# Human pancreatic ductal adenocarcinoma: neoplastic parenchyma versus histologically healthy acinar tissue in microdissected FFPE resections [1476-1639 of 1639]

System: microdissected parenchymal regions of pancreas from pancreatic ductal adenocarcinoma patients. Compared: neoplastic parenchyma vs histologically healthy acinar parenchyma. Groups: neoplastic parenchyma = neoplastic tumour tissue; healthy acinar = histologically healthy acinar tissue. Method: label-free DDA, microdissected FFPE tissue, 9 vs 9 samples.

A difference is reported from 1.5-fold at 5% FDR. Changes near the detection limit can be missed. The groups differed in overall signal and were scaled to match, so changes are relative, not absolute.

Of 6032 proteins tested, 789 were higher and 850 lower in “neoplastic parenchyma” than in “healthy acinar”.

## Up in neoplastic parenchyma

| gene name | protein name | factor | replicates agreeing |
| --- | --- | --- | --- |
| SRSF2 | Serine/arginine-rich splicing factor 2 | 1.6× | 8/9 |
| HNRNPAB | Heterogeneous nuclear ribonucleoprotein A/B | 1.6× | 8/9 |
| POR | NADPH--cytochrome P450 reductase | 1.6× | 8/9 |
| RALY | RNA-binding protein Raly | 1.6× | 8/9 |
| PLEKHA1 | Pleckstrin homology domain-containing family A member 1 | 1.6× | 9/9 |
| ALDOA | Fructose-bisphosphate aldolase A | 1.6× | 9/9 |
| ADAM10 | Disintegrin and metalloproteinase domain-containing protein 10 | 1.6× | 8/9 |
| OPA1 | Dynamin-like GTPase OPA1, mitochondrial | 1.6× | 9/9 |
| RAD21 | Double-strand-break repair protein rad21 homolog | 1.6× | 9/9 |
| CCNDBP1 | Cyclin-D1-binding protein 1 | 1.6× | 9/9 |
| U2AF1 | Splicing factor U2AF 35 kDa subunit | 1.6× | 9/9 |
| PGK1 | Phosphoglycerate kinase 1 | 1.6× | 9/9 |
| TM9SF3 | Transmembrane 9 superfamily member 3 | 1.6× | 8/9 |
| TRIM28 | Transcription intermediary factor 1-beta | 1.6× | 9/9 |
| BDH2 | Dehydrogenase/reductase SDR family member 6 | 1.6× | 9/9 |
| ITIH3 | Inter-alpha-trypsin inhibitor heavy chain H3 | 1.6× | 9/9 |
| SERPINB9 | Serpin B9 | 1.6× | 8/9 |
| PFKP | ATP-dependent 6-phosphofructokinase, platelet type | 1.6× | 9/9 |
| RAB13 | Ras-related protein Rab-13 | 1.6× | 9/9 |
| SF3B1 | Splicing factor 3B subunit 1 | 1.6× | 7/9 |
| TUBGCP3 | Gamma-tubulin complex component 3 | 1.6× | 9/9 |
| PITRM1 | Presequence protease, mitochondrial | 1.6× | 8/9 |
| PRDX1 | Peroxiredoxin-1 | 1.6× | 8/9 |
| CDC42BPB | Serine/threonine-protein kinase MRCK beta | 1.6× | 7/9 |
| CALM3 | Calmodulin-3 | 1.6× | 7/9 |
| SH3YL1 | SH3 domain-containing YSC84-like protein 1 | 1.6× | 9/9 |
| PGD | 6-phosphogluconate dehydrogenase, decarboxylating | 1.6× | 8/9 |
| ACOX1 | Peroxisomal acyl-coenzyme A oxidase 1 | 1.5× | 8/9 |
| PCYT2 | Ethanolamine-phosphate cytidylyltransferase | 1.5× | 8/9 |
| HNRNPL | Heterogeneous nuclear ribonucleoprotein L | 1.5× | 8/9 |
| LYPLA1 | Acyl-protein thioesterase 1 | 1.5× | 8/9 |
| GAPDH | Glyceraldehyde-3-phosphate dehydrogenase | 1.5× | 9/9 |
| ACTR2 | Actin-related protein 2 | 1.5× | 9/9 |
| AIP | AH receptor-interacting protein | 1.5× | 9/9 |
| CLPP | ATP-dependent Clp protease proteolytic subunit, mitochondrial | 1.5× | 9/9 |
| PRKCD | Protein kinase C delta type | 1.5× | 7/9 |
| ROCK2 | Rho-associated protein kinase 2 | 1.5× | 9/9 |
| SLC25A1 | Tricarboxylate transport protein, mitochondrial | 1.5× | 8/9 |
| SUMO2 | Small ubiquitin-related modifier 2 | 1.5× | 9/9 |
| ENPP4 | Bis(5'-adenosyl)-triphosphatase ENPP4 | 1.5× | 8/9 |
| LMNB1 | Lamin-B1 | 1.5× | 9/9 |
| CENPV | Centromere protein V | 1.5× | 9/9 |
| CFH | Complement factor H | 1.5× | 9/9 |
| ADD1 | Alpha-adducin | 1.5× | 8/9 |
| OVCA2 | Esterase OVCA2 | 1.5× | 7/8 |
| XDH | Xanthine dehydrogenase/oxidase | 1.5× | 9/9 |
| CDC16 | Cell division cycle protein 16 homolog | 1.5× | 8/9 |
| RAB18 | Ras-related protein Rab-18 | 1.5× | 8/9 |
| LPP | Lipoma-preferred partner | 1.5× | 8/9 |
| SNRNP70 | U1 small nuclear ribonucleoprotein 70 kDa | 1.5× | 8/9 |
| CHD4 | Chromodomain-helicase-DNA-binding protein 4 | 1.5× | 9/9 |

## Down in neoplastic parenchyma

| gene | protein | factor | replicates agreeing |
| --- | --- | --- | --- |
| NID2 | Nidogen-2 | 1.7× | 9/9 |
| EPB41L2 | Band 4.1-like protein 2 | 1.7× | 9/9 |
| CLPB | Mitochondrial disaggregase | 1.7× | 8/9 |
| NAA10 | N-alpha-acetyltransferase 10 | 1.7× | 9/9 |
| ABHD12 | Lysophosphatidylserine lipase ABHD12 | 1.7× | 9/9 |
| CDIPT | CDP-diacylglycerol--inositol 3-phosphatidyltransferase | 1.7× | 9/9 |
| SEC11A | Signal peptidase complex catalytic subunit SEC11A | 1.7× | 9/9 |
| A1BG | Alpha-1B-glycoprotein | 1.7× | 8/9 |
| EMC4 | ER membrane protein complex subunit 4 | 1.7× | 9/9 |
| CDKN2C | Cyclin-dependent kinase 4 inhibitor C | 1.7× | 9/9 |
| ALAD | Delta-aminolevulinic acid dehydratase | 1.7× | 8/9 |
| MYO1B | Unconventional myosin-Ib | 1.7× | 9/9 |
| PNPO | Pyridoxine-5'-phosphate oxidase | 1.7× | 7/9 |
| CLTA | Clathrin light chain A | 1.7× | 8/9 |
| SGTA | Small glutamine-rich tetratricopeptide repeat-containing protein alpha | 1.7× | 9/9 |
| PCCA | Propionyl-CoA carboxylase alpha chain, mitochondrial | 1.7× | 9/9 |
| TMED9 | Transmembrane emp24 domain-containing protein 9 | 1.7× | 9/9 |
| DDT | D-dopachrome decarboxylase | 1.7× | 9/9 |
| SUCLG2 | Succinate--CoA ligase [GDP-forming] subunit beta, mitochondrial | 1.7× | 9/9 |
| RPS14 | Small ribosomal subunit protein uS11 | 1.7× | 9/9 |
| GIPC1 | PDZ domain-containing protein GIPC1 | 1.7× | 8/9 |
| CARS1 | Cysteine--tRNA ligase, cytoplasmic | 1.7× | 8/9 |
| SAMM50 | Sorting and assembly machinery component 50 homolog | 1.7× | 9/9 |
| GALK1 | Galactokinase | 1.7× | 9/9 |
| RTCB | RNA-splicing ligase RtcB homolog | 1.7× | 9/9 |
| OSBP | Oxysterol-binding protein 1 | 1.7× | 9/9 |
| EPRS1 | Bifunctional glutamate/proline--tRNA ligase | 1.7× | 9/9 |
| PDIA4 | Protein disulfide-isomerase A4 | 1.7× | 9/9 |
| ALG11 | GDP-Man:Man(3)GlcNAc(2)-PP-Dol alpha-1,2-mannosyltransferase | 1.7× | 9/9 |
| PLD3 | 5'-3' exonuclease PLD3 | 1.7× | 8/9 |
| NEU1 | Sialidase-1 | 1.6× | 9/9 |
| QARS1 | Glutamine--tRNA ligase | 1.6× | 9/9 |
| PRPSAP1 | Phosphoribosyl pyrophosphate synthase-associated protein 1 | 1.6× | 9/9 |
| NDUFS6 | NADH dehydrogenase [ubiquinone] iron-sulfur protein 6, mitochondrial | 1.6× | 8/9 |
| ACOT2 | Acyl-coenzyme A thioesterase 2, mitochondrial | 1.6× | 8/9 |
| STOML3 | Stomatin-like protein 3 | 1.6× | 8/9 |
| UROD | Uroporphyrinogen decarboxylase | 1.6× | 9/9 |
| NDUFV1 | NADH dehydrogenase [ubiquinone] flavoprotein 1, mitochondrial | 1.6× | 9/9 |
| CCT6A | T-complex protein 1 subunit zeta | 1.6× | 9/9 |
| TXNRD2 | Thioredoxin reductase 2, mitochondrial | 1.6× | 9/9 |
| SHMT2 | Serine hydroxymethyltransferase, mitochondrial | 1.6× | 8/9 |
| NANS | N-acetylneuraminate-9-phosphate synthase | 1.6× | 7/9 |
| RPL19 | Large ribosomal subunit protein eL19 | 1.6× | 9/9 |
| RABL6 | Rab-like protein 6 | 1.6× | 9/9 |
| EIF2S3 | Eukaryotic translation initiation factor 2 subunit 3 | 1.6× | 9/9 |
| NGLY1 | Peptide-N(4)-(N-acetyl-beta-glucosaminyl)asparagine amidase | 1.6× | 8/9 |
| FN3K | Fructosamine-3-kinase | 1.6× | 8/9 |
| CALR | Calreticulin | 1.6× | 9/9 |
| TMEM167A | Protein kish-A | 1.6× | 9/9 |
| PDHB | Pyruvate dehydrogenase E1 component subunit beta, mitochondrial | 1.6× | 9/9 |
| HSPB6 | Heat shock protein beta-6 | 1.6× | 8/9 |
| PGM3 | Phosphoacetylglucosamine mutase | 1.6× | 9/9 |
| SLC12A5 | Solute carrier family 12 member 5 | 1.6× | 9/9 |
| SCGN | Secretagogin | 1.6× | 7/9 |
| EIF1 | Eukaryotic translation initiation factor 1 | 1.6× | 7/9 |
| PRPF4 | U4/U6 small nuclear ribonucleoprotein Prp4 | 1.6× | 8/9 |
| NDUFA9 | NADH dehydrogenase [ubiquinone] 1 alpha subcomplex subunit 9, mitochondrial | 1.6× | 8/9 |
| COASY | Bifunctional coenzyme A synthase | 1.6× | 8/9 |
| LANCL1 | Glutathione S-transferase LANCL1 | 1.6× | 9/9 |
| COPS4 | COP9 signalosome complex subunit 4 | 1.6× | 9/9 |
| ABHD14B | Putative protein-lysine deacylase ABHD14B | 1.6× | 9/9 |
| GNAS | Guanine nucleotide-binding protein G(s) subunit alpha isoforms XLas | 1.6× | 9/9 |
| COPS8 | COP9 signalosome complex subunit 8 | 1.6× | 8/9 |
| HMBS | Porphobilinogen deaminase | 1.6× | 8/9 |
| MACROH2A2 | Core histone macro-H2A.2 | 1.6× | 8/9 |
| RPS12 | Small ribosomal subunit protein eS12 | 1.6× | 8/9 |
| RANBP3 | Ran-binding protein 3 | 1.6× | 7/9 |
| NDUFS3 | NADH dehydrogenase [ubiquinone] iron-sulfur protein 3, mitochondrial | 1.6× | 9/9 |
| C11orf54 | Ester hydrolase C11orf54 | 1.6× | 8/9 |
| ATP6V1G1 | V-type proton ATPase subunit G 1 | 1.6× | 8/9 |
| CKAP4 | Cytoskeleton-associated protein 4 | 1.6× | 9/9 |
| MYO18A | Unconventional myosin-XVIIIa | 1.6× | 8/9 |
| SKIC3 | Superkiller complex protein 3 | 1.6× | 9/9 |
| PYCR2 | Pyrroline-5-carboxylate reductase 2 | 1.6× | 9/9 |
| H1-4 | Histone H1.4 | 1.6× | 8/9 |
| AMBP | Protein AMBP | 1.6× | 7/9 |
| C5 | Complement C5 | 1.6× | 9/9 |
| BCAT2 | Branched-chain-amino-acid aminotransferase, mitochondrial | 1.6× | 8/9 |
| FHL1 | Four and a half LIM domains protein 1 | 1.6× | 9/9 |
| USO1 | General vesicular transport factor p115 | 1.6× | 8/9 |
| SEC62 | Translocation protein SEC62 | 1.6× | 8/9 |
| SACM1L | Phosphatidylinositol-3-phosphatase SAC1 | 1.6× | 9/9 |
| CISD2 | CDGSH iron-sulfur domain-containing protein 2 | 1.6× | 9/9 |
| MECP2 | Methyl-CpG-binding protein 2 | 1.6× | 8/9 |
| COMMD9 | COMM domain-containing protein 9 | 1.6× | 9/9 |
| SUCLA2 | Succinate--CoA ligase [ADP-forming] subunit beta, mitochondrial | 1.6× | 8/9 |
| PCBD1 | Pterin-4-alpha-carbinolamine dehydratase | 1.5× | 8/9 |
| TBC1D17 | TBC1 domain family member 17 | 1.5× | 9/9 |
| NHLRC2 | NHL repeat-containing protein 2 | 1.5× | 9/9 |
| LRPAP1 | Alpha-2-macroglobulin receptor-associated protein | 1.5× | 9/9 |
| PSMA3 | Proteasome subunit alpha type-3 | 1.5× | 8/9 |
| COMMD4 | COMM domain-containing protein 4 | 1.5× | 9/9 |
| MYO1C | Unconventional myosin-Ic | 1.5× | 9/9 |
| MRPS27 | Small ribosomal subunit protein mS27 | 1.5× | 9/9 |
| SPTLC1 | Serine palmitoyltransferase 1 | 1.5× | 9/9 |
| FAP | Prolyl endopeptidase FAP | 1.5× | 8/9 |
| COPS5 | COP9 signalosome complex subunit 5 | 1.5× | 8/9 |
| TUBB2A | Tubulin beta-2A chain | 1.5× | 8/9 |
| DPYSL2 | Dihydropyrimidinase-related protein 2 | 1.5× | 8/9 |
| RPS7 | Small ribosomal subunit protein eS7 | 1.5× | 9/9 |
| RANBP2 | E3 SUMO-protein ligase RanBP2 | 1.5× | 8/9 |
| COPS2 | COP9 signalosome complex subunit 2 | 1.5× | 8/9 |
| TNS3 | Tensin-3 | 1.5× | 8/9 |
| DDX5 | Probable ATP-dependent RNA helicase DDX5 | 1.5× | 9/9 |
| UGGT1 | UDP-glucose:glycoprotein glucosyltransferase 1 | 1.5× | 9/9 |
| PRPS1 | Ribose-phosphate pyrophosphokinase 1 | 1.5× | 9/9 |
| PAICS | Bifunctional phosphoribosylaminoimidazole carboxylase/phosphoribosylaminoimidazole succinocarboxamide synthetase | 1.5× | 9/9 |
| LIN7C | Protein lin-7 homolog C | 1.5× | 9/9 |
| SNX2 | Sorting nexin-2 | 1.5× | 8/9 |
| COA3 | Cytochrome c oxidase assembly factor 3 homolog, mitochondrial | 1.5× | 9/9 |
| FARSB | Phenylalanine--tRNA ligase beta subunit | 1.5× | 8/9 |
| GARS1 | Glycine--tRNA ligase | 1.5× | 8/9 |
| TXNDC5 | Thioredoxin domain-containing protein 5 | 1.5× | 7/9 |